== CG3605 (CG3605, isoform A), Drosophila melanogaster ==

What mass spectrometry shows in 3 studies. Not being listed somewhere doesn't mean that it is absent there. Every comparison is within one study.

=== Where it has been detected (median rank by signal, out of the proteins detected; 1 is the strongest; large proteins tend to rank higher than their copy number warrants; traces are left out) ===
S2R+ cells  #1200 of 4200 (1 study)
whole body  #2100 of 3100 (1 study)

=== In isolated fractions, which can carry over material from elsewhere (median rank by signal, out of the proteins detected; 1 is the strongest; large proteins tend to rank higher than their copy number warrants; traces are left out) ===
embryo, nucleus  #360 of 3600 (1 study)